## motB – Motility protein B, Helicobacter pylori [Q9ZL29]

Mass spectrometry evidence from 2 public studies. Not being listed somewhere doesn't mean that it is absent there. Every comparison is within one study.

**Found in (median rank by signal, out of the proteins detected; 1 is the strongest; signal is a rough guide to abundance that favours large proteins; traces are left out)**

- cultured cells; no. 1700 of 2800 (1 study)

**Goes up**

- shaving supernatant of live Helicobacter pylori strain J99 cells; trypsin shaving vs no trypsin, 10 min, unfixed cells: quantified only in trypsin 10 min (n=4)
- shaving supernatant of live Helicobacter pylori strain J99 cells; trypsin shaving vs no trypsin, 30 min, unfixed cells: quantified only in trypsin 30 min (n=4)
- shaving supernatant of live Helicobacter pylori strain J99 cells; trypsin shaving vs no trypsin, 10 min, PFA-fixed cells: quantified only in fixed trypsin 10 (n=4)
- shaving supernatant of live Helicobacter pylori strain J99 cells; trypsin shaving vs no trypsin, 30 min, PFA-fixed cells: quantified only in fixed trypsin 30 (n=4)